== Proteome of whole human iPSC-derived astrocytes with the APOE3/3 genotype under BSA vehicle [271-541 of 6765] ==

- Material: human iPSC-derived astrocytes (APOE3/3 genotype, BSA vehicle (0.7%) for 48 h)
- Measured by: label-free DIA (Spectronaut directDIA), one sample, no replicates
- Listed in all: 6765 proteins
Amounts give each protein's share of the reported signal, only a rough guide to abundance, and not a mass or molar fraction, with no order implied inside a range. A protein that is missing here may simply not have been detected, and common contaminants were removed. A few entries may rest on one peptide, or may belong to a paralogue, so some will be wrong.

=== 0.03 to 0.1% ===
gene	protein name
ABCC3	ATP-binding cassette sub-family C member 3
ACAA1	3-ketoacyl-CoA thiolase, peroxisomal
ACAA2	3-ketoacyl-CoA thiolase, mitochondrial
ACACA	Acetyl-CoA carboxylase 1
ACADVL	Very long-chain specific acyl-CoA dehydrogenase, mitochondrial
ACOT9	Acyl-coenzyme A thioesterase 9, mitochondrial
ACTN2	Alpha-actinin-2
AIFM1	Apoptosis-inducing factor 1, mitochondrial
AK2	Adenylate kinase 2, mitochondrial
ALDH5A1	Succinate-semialdehyde dehydrogenase, mitochondrial
ALDOA	Fructose-bisphosphate aldolase A
ALDOC	Fructose-bisphosphate aldolase C
ANXA6	Annexin A6
AP2B1	AP-2 complex subunit beta
ARPC4	Actin-related protein 2/3 complex subunit 4
ASPH	Aspartyl/asparaginyl beta-hydroxylase
ATP1A1	Sodium/potassium-transporting ATPase subunit alpha-1
ATP2B1	Plasma membrane calcium-transporting ATPase 1
ATP2B4	Plasma membrane calcium-transporting ATPase 4
ATP5PO	ATP synthase peripheral stalk subunit OSCP, mitochondrial
BCAT2	Branched-chain-amino-acid aminotransferase, mitochondrial
BPIFB1	BPI fold-containing family B member 1
C1QBP	Complement component 1 Q subcomponent-binding protein, mitochondrial
CAND1	Cullin-associated NEDD8-dissociated protein 1
CAPN2	Calpain-2 catalytic subunit
CAPZA1	F-actin-capping protein subunit alpha-1
CAPZB	F-actin-capping protein subunit beta
CCT8	T-complex protein 1 subunit theta
CD151	CD151 antigen
CD59	CD59 glycoprotein
CKB	Creatine kinase B-type
CLIC1	Chloride intracellular channel protein 1
COL18A1	Collagen alpha-1(XVIII) chain
COL1A2	Collagen alpha-2(I) chain
COX6C	Cytochrome c oxidase subunit 6C
COX7A2	Cytochrome c oxidase subunit 7A2, mitochondrial
CPNE8	Copine-8
CPOX	Oxygen-dependent coproporphyrinogen-III oxidase, mitochondrial
CTSC	Dipeptidyl peptidase 1
CYB5R1	NADH-cytochrome b5 reductase 1
CYC1	Cytochrome c1, heme protein, mitochondrial
CYCS	Cytochrome c
DDX39A	ATP-dependent RNA helicase DDX39A
DES	Desmin
DHX9	ATP-dependent RNA helicase A
DLD	Dihydrolipoyl dehydrogenase, mitochondrial
DPP7	Dipeptidyl peptidase 2
DPYSL2	Dihydropyrimidinase-related protein 2
EEF2	Elongation factor 2
EHD2	EH domain-containing protein 2
EIF3A	Eukaryotic translation initiation factor 3 subunit A
EIF4A1	Eukaryotic initiation factor 4A-I
EIF5A	Eukaryotic translation initiation factor 5A-1
ELAVL1	ELAV-like protein 1
EMD	Emerin
EPDR1	Mammalian ependymin-related protein 1
ERLIN2	Erlin-2
ERO1A	ERO1-like protein alpha
ERP29	Endoplasmic reticulum resident protein 29
ESYT2	Extended synaptotagmin-2
ETFB	Electron transfer flavoprotein subunit beta
FDXR	NADPH:adrenodoxin oxidoreductase, mitochondrial
FKBP2	Peptidyl-prolyl cis-trans isomerase FKBP2
FKBP9	Peptidyl-prolyl cis-trans isomerase FKBP9
FLNB	Filamin-B
FLNC	Filamin-C
FLOT1	Flotillin-1
FLYWCH2	FLYWCH family member 2
G6PD	Glucose-6-phosphate 1-dehydrogenase
GADD45GIP1	Large ribosomal subunit protein mL64
GBA1	Lysosomal acid glucosylceramidase
GLRX3	Glutaredoxin-3
GLS	Glutaminase kidney isoform, mitochondrial
GNAS	Guanine nucleotide-binding protein G(s) subunit alpha isoforms short
GNB1	Guanine nucleotide-binding protein G(I)/G(S)/G(T) subunit beta-1
GPX1	Glutathione peroxidase 1
GREM1	Gremlin-1
GSN	Gelsolin
GSTO1	Glutathione S-transferase omega-1
H1-5	Histone H1.5
H2BC20P/H2BC19P	Putative histone H2B type 2-C
HACD2	Very-long-chain (3R)-3-hydroxyacyl-CoA dehydratase 2
HACD3	Very-long-chain (3R)-3-hydroxyacyl-CoA dehydratase 3
HADH	Hydroxyacyl-coenzyme A dehydrogenase, mitochondrial
HIBADH	3-hydroxyisobutyrate dehydrogenase, mitochondrial
HK1	Hexokinase-1
HNRNPL	Heterogeneous nuclear ribonucleoprotein L
HNRNPR	Heterogeneous nuclear ribonucleoprotein R
HSD17B10	3-hydroxyacyl-CoA dehydrogenase type-2
HSD17B4	Peroxisomal multifunctional enzyme type 2
HSPG2	Basement membrane-specific heparan sulfate proteoglycan core protein
HYOU1	Hypoxia up-regulated protein 1
IARS2	Isoleucine--tRNA ligase, mitochondrial
IGF2R	Cation-independent mannose-6-phosphate receptor
IGFBP5	Insulin-like growth factor-binding protein 5
IKBIP	Inhibitor of nuclear factor kappa-B kinase-interacting protein
IMPDH2	Inosine-5'-monophosphate dehydrogenase 2
IPPK	Inositol-pentakisphosphate 2-kinase
IQGAP1	Ras GTPase-activating-like protein IQGAP1
ITGA3	Integrin alpha-3
IVD	Isovaleryl-CoA dehydrogenase, mitochondrial
KPNB1	Importin subunit beta-1
LAMB1	Laminin subunit beta-1
LDHB	L-lactate dehydrogenase B chain
LNPEP	Leucyl-cystinyl aminopeptidase
LRRTM2	Leucine-rich repeat transmembrane neuronal protein 2
LSAMP	Limbic system-associated membrane protein
LSS	Lanosterol synthase
MACF1	Microtubule-actin cross-linking factor 1, isoforms 1/2/3/4/5
MACROH2A2	Core histone macro-H2A.2
MDH1	Malate dehydrogenase, cytoplasmic
MESD	LRP chaperone MESD
MFGE8	Lactadherin
MRPS34	Small ribosomal subunit protein mS34
MSN	Moesin
MYADM	Myeloid-associated differentiation marker
MYDGF	Myeloid-derived growth factor
MYL6	Myosin light polypeptide 6
MYO1C	Unconventional myosin-Ic
NAP1L1	Nucleosome assembly protein 1-like 1
NARS2	Asparaginyl-tRNA synthetase
NAT10	RNA cytidine acetyltransferase
NFATC4	Nuclear factor of activated T-cells, cytoplasmic 4
NPTN	Neuroplastin
NSF	Vesicle-fusing ATPase
OAT	Ornithine aminotransferase, mitochondrial
OGDH	2-oxoglutarate dehydrogenase complex component E1
OSTC	Oligosaccharyltransferase complex subunit OSTC
P3H3	Prolyl 3-hydroxylase 3
PCYOX1	Prenylcysteine oxidase 1
PGM2	Phosphopentomutase
PLA2G15	Lysosomal phospholipase A and acyltransferase
PLOD1	Procollagen-lysine,2-oxoglutarate 5-dioxygenase 1
PLOD2	Procollagen-lysine,2-oxoglutarate 5-dioxygenase 2
PML	Protein PML
PPP1CA	Serine/threonine-protein phosphatase PP1-alpha catalytic subunit
PRAF2	PRA1 family protein 2
PRDX4	Peroxiredoxin-4
PRDX6	Peroxiredoxin-6
PRMT1	Protein arginine N-methyltransferase 1
PRPF8	Pre-mRNA-processing-splicing factor 8
PSAP	Prosaposin
PSMA7	Proteasome subunit alpha type-7
PSMC2	26S proteasome regulatory subunit 7
PSMC3	26S proteasome regulatory subunit 6A
PXDN	Peroxidasin homolog
RAB10	Ras-related protein Rab-10
RAB35	Ras-related protein Rab-35
RAB5A	Ras-related protein Rab-5A
RACK1	Small ribosomal subunit protein RACK1
RHOC	Rho-related GTP-binding protein RhoC
RPL10	Large ribosomal subunit protein uL16
RPL10A	Large ribosomal subunit protein uL1
RPL11	Large ribosomal subunit protein uL5
RPL13	Large ribosomal subunit protein eL13
RPL13A	Large ribosomal subunit protein uL13
RPL15	Large ribosomal subunit protein eL15
RPL19	Large ribosomal subunit protein eL19
RPL22	Large ribosomal subunit protein eL22
RPL3	Large ribosomal subunit protein uL3
RPL30	Large ribosomal subunit protein eL30
RPL35A	Large ribosomal subunit protein eL33
RPL9	Large ribosomal subunit protein uL6
RPS17	Small ribosomal subunit protein eS17
RPS2	Small ribosomal subunit protein uS5
RPS23	Small ribosomal subunit protein uS12
RPS27L	Ribosomal protein eS27-like
RPS3	Small ribosomal subunit protein uS3
RPS3A	Small ribosomal subunit protein eS1
RPS6	Small ribosomal subunit protein eS6
RRBP1	Ribosome-binding protein 1
RTN3	Reticulon-3
SDHA	Succinate dehydrogenase [ubiquinone] flavoprotein subunit, mitochondrial
SDHB	Succinate dehydrogenase [ubiquinone] iron-sulfur subunit, mitochondrial
SEC11A	Signal peptidase complex catalytic subunit SEC11A
SEC61B	Protein transport protein Sec61 subunit beta
SEPTIN2	Septin-2
SFXN3	Sideroflexin-3
SLC25A11	Mitochondrial 2-oxoglutarate/malate carrier protein
SND1	Staphylococcal nuclease domain-containing protein 1
SNRPA1	U2 small nuclear ribonucleoprotein A'
SNRPB/SNRPN	Small nuclear ribonucleoprotein-associated proteins B and B'
SNRPD2	Small nuclear ribonucleoprotein Sm D2
SNRPE	Small nuclear ribonucleoprotein E
SOD2	Superoxide dismutase [Mn], mitochondrial
SORT1	Sortilin
SPIN1	Spindlin-1
SPTAN1	Spectrin alpha chain, non-erythrocytic 1
SPTBN1	Spectrin beta chain, non-erythrocytic 1
SRSF10	Serine/arginine-rich splicing factor 10
SRSF11	Serine/arginine-rich splicing factor 11
SRSF9	Serine/arginine-rich splicing factor 9
SSR4	Translocon-associated protein subunit delta
STIM1	Stromal interaction molecule 1
TECR	Very-long-chain enoyl-CoA reductase
TGM2	Protein-glutamine gamma-glutamyltransferase 2
THSD4	Thrombospondin type-1 domain-containing protein 4
TKT	Transketolase
TMEM109	Voltage-gated monoatomic cation channel TMEM109
TMEM256	Transmembrane protein 256
TMEM50A	Transmembrane protein 50A
TMX3	Protein disulfide-isomerase TMX3
TNC	Tenascin
TPM4	Tropomyosin alpha-4 chain
TRA2B	Transformer-2 protein homolog beta
TRAP1	Heat shock protein 75 kDa, mitochondrial
TUBB6	Tubulin beta-6 chain
TUBGCP4	Gamma-tubulin complex component 4
UBA1	Ubiquitin-like modifier-activating enzyme 1
UQCRC1	Cytochrome b-c1 complex subunit 1, mitochondrial
UQCRC2	Cytochrome b-c1 complex subunit 2, mitochondrial
USO1	General vesicular transport factor p115
UXT	Protein UXT
VAMP3	Vesicle-associated membrane protein 3
VAT1	Synaptic vesicle membrane protein VAT-1 homolog
VCL	Vinculin
VKORC1	Vitamin K epoxide reductase complex subunit 1
VWA8	von Willebrand factor A domain-containing protein 8
WDR1	WD repeat-containing protein 1
XRCC5	X-ray repair cross-complementing protein 5
XRCC6	X-ray repair cross-complementing protein 6
YBX1	Y-box-binding protein 1
ZC3HAV1L	Zinc finger CCCH-type antiviral protein 1-like

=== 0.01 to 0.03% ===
gene name	description
ACADM	Medium-chain specific acyl-CoA dehydrogenase, mitochondrial
AHCY	Adenosylhomocysteinase
ALDH2	Aldehyde dehydrogenase, mitochondrial
ALDH6A1	Methylmalonate-semialdehyde/malonate-semialdehyde dehydrogenase [acylating], mitochondrial
ARHGDIA	Rho GDP-dissociation inhibitor 1
CACNG6	Voltage-dependent calcium channel gamma-6 subunit
CALD1	Caldesmon
CAP1	Adenylyl cyclase-associated protein 1
CD63	CD63 antigen
CD9	CD9 antigen
CNPY2	Protein canopy homolog 2
COLGALT1	Procollagen galactosyltransferase 1
CSTB	Cystatin-B
CTSA	Lysosomal protective protein
DCTN1	Dynactin subunit 1
DDB1	DNA damage-binding protein 1
ETHE1	Persulfide dioxygenase ETHE1, mitochondrial
EXOC1	Exocyst complex component 1
GDI2	Rab GDP dissociation inhibitor beta
GET3	ATPase GET3
GPBAR1	G-protein coupled bile acid receptor 1
GPNMB	Transmembrane glycoprotein NMB
H6PD	GDH/6PGL endoplasmic bifunctional protein
HSDL2	Hydroxysteroid dehydrogenase-like protein 2
ITPR1	Inositol 1,4,5-trisphosphate-gated calcium channel ITPR1
LAMA4	Laminin subunit alpha-4
LMAN1	Protein ERGIC-53
LMNB1	Lamin-B1
LRP1	Prolow-density lipoprotein receptor-related protein 1
POGLUT3	Protein O-glucosyltransferase 3
PTBP1	Polypyrimidine tract-binding protein 1
RAB23	Ras-related protein Rab-23
RAN	GTP-binding nuclear protein Ran
RPL32	Large ribosomal subunit protein eL32
RPL35	Large ribosomal subunit protein uL29
RPS11	Small ribosomal subunit protein uS17
RPS26	Small ribosomal subunit protein eS26
SEC22B	Vesicle-trafficking protein SEC22b
SF3B1	Splicing factor 3B subunit 1
SMPD1	Sphingomyelin phosphodiesterase
SQOR	Sulfide:quinone oxidoreductase, mitochondrial
SRRM2	Serine/arginine repetitive matrix protein 2
SRSF4	Serine/arginine-rich splicing factor 4
TEX11	Testis-expressed protein 11
U2AF2	Splicing factor U2AF 65 kDa subunit
UGP2	UTP--glucose-1-phosphate uridylyltransferase
UTRN	Utrophin
VAPA	Vesicle-associated membrane protein-associated protein A